**BP2110, Exodeoxyribonuclease III, Bordetella pertussis [Q7VWT3]**

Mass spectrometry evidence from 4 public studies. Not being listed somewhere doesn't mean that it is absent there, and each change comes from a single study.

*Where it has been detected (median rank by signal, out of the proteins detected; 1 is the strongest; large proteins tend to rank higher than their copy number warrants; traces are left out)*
cultured cells  #610 of 1500 (3 studies, 240 to 730)

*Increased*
hfq deletion vs wild type, both in iron-depleted medium, in Bordetella pertussis Tohama I cultured in Steiner-Scholte medium: quantified only in hfq mutant iron-depleted (n=4)

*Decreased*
iron-depleted vs iron-replete medium, wild type, in Bordetella pertussis Tohama I cultured in Steiner-Scholte medium: quantified only in WT iron-replete (n=4)